# Secreted proteins of human N/TERT keratinocytes expressing HPV8 E7 compared with empty-vector controls on fibronectin

The E7 oncoprotein of human papillomavirus type 8, a betapapillomavirus linked to non-melanoma skin cancer, makes basal keratinocytes invade, and this depends on fibronectin. Human N/TERT keratinocytes were stably transduced with HPV8 E7 or with the empty pLXSN vector and selected as pooled populations. Both were grown on fibronectin-coated dishes for 96 h, and their conditioned media were compared by label-free mass spectrometry.

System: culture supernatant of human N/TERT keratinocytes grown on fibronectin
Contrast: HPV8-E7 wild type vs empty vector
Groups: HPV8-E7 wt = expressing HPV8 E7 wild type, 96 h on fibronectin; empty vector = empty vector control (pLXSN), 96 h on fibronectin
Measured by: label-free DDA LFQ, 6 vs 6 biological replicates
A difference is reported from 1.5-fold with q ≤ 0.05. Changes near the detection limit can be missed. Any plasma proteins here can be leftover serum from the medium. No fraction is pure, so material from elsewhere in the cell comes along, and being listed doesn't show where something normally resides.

Of 736 proteins compared, 49 were higher and 48 lower in “HPV8-E7 wt” than in “empty vector”.

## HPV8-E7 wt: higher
gene_name	accession	fold	same_direction_in
FBLN1	B1AHL2	4.6x	6/6
MATN3	O15232	3.3x	6/6
ERVMER34-1	Q9H9K5	3.2x	6/6
IGFBP2	P18065	2.6x	6/6
FGFBP1	Q14512	2.5x	6/6
TNFRSF12A	Q9NP84	2.2x	6/6
SLPI	P03973	2x	6/6
MGAT1	P26572	2x	6/6
B4GAT1	O43505	2x	6/6
VCAN	P13611	2x	6/6
SPINT2	O43291	1.9x	6/6
H2BC21/H2BC4/H2BC12L/…	Q16778	1.9x	6/6
TIMP2	P16035	1.8x	6/6
DAG1	Q14118	1.8x	6/6
QDPR	P09417	1.7x	6/6
PCSK9	Q8NBP7	1.7x	6/6
TNFRSF6B	O95407	1.7x	6/6
TIMP1	P01033	1.7x	6/6
ENO3	P13929	1.6x	6/6
CST3	P01034	1.6x	6/6
FBN2	P35556	1.6x	6/6
FAM3C	Q92520	1.6x	6/6
FAT1	Q14517	1.6x	6/6
MSLN	Q13421	1.6x	6/6
GALNT2	Q10471	1.6x	6/6
PLTP	P55058	1.6x	6/6
MFGE8	Q08431	1.6x	6/6
AIMP1	Q12904	1.6x	6/6
EFEMP1	Q12805	1.6x	6/6
HUWE1	Q7Z6Z7	1.6x	6/6
AREG	P15514	1.6x	6/6
SRPX	P78539	1.6x	6/6
PITPNB	P48739	1.6x	6/6
COL17A1	Q9UMD9	1.6x	6/6
ACTN1	P12814	1.6x	6/6
APLP2	Q06481	1.6x	6/6
TUBB3	Q13509	1.5x	6/6
LAMA5	O15230	1.5x	6/6
AGRN	O00468	1.5x	6/6
PCSK1	P29120	1.5x	6/6

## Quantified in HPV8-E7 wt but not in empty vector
gene_name	protein_id	replicates_detected
LAMA1	P25391	6/6
SDF4	Q9BRK5	6/6
SNX12	Q9UMY4	6/6
RPS27L/RPS27	Q71UM5	6/6
SARNP	P82979	6/6
SF1	Q15637	5/6
GOLM1	Q8NBJ4	5/6
TLL1	O43897	6/6
GBE1	Q04446	6/6

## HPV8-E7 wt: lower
gene	accession	fold	same_direction_in
LGALS3BP	Q08380	3x	6/6
PCBD1	P61457	2.9x	6/6
NRCAM	Q92823	2x	6/6
HARS1	P12081	2x	6/6
PAK2/PAK3	Q13177	2x	6/6
KRT14	P02533	2x	6/6
KRT17	Q04695	2x	6/6
S100A4	P26447	2x	6/6
APOE	P02649	1.9x	6/6
PTMA	P06454	1.8x	6/6
HSPB1	P04792	1.8x	6/6
COL4A1/COL4A5	P02462	1.8x	6/6
PSMB7	Q99436	1.8x	5/6
PSMB1	P20618	1.8x	6/6
CNPY2	Q9Y2B0	1.8x	6/6
MTPN	P58546	1.7x	6/6
NAXE	Q8NCW5	1.7x	6/6
DDAH1	O94760	1.7x	6/6
CRMP1	Q14194	1.7x	5/6
COL12A1	Q99715	1.7x	6/6
PLEC	Q15149	1.6x	6/6
GNS	P15586	1.6x	6/6
KRT5	P13647	1.6x	6/6
CCN2	P29279	1.5x	6/6
KRT6A	P02538	1.5x	6/6
FABP5	Q01469	1.5x	6/6
SERPINB7	O75635	1.5x	6/6
PRDX1	Q06830	1.5x	6/6

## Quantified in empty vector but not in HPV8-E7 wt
gene_name	accession	replicates_detected
ALPP/ALPG	P05187	6/6
EPB41L3	Q9Y2J2	5/6
PSMD6	Q15008	6/6
DNASE2	O00115	5/6
PSME2	Q9UL46	5/6
KRT8	P05787	6/6
IDH1	O75874	6/6
CIRBP	Q14011	6/6
NUCB2	P80303	6/6
BASP1	P80723	5/6
ACOT7	O00154	5/6
CDC42	P60953	6/6
SERPINB8/SERPINB9/SERPINB1/…	P50452	5/6
RAB39A	Q14964	5/6
UCHL3	P15374	5/6
RAB21	Q9UL25	5/6
STRAP	Q9Y3F4	5/6
RPL4	P36578	5/6
GGA1	Q9UJY5	5/6
GGH	Q92820	5/6

Many of the proteins that rise with E7 are extracellular matrix components or matrix regulators, including fibulin-1, matrilin-3, versican, fibrillin-2, laminin alpha-5 and the metalloproteinase inhibitors TIMP1 and TIMP2. Laminin alpha-1 was measured only with E7. The basal keratinocyte keratins KRT5 and KRT14, and the stress keratin KRT17, are lower in E7 medium, and KRT8 was not detected there; cells expressing the invasion-deficient L23A mutant show only part of these changes.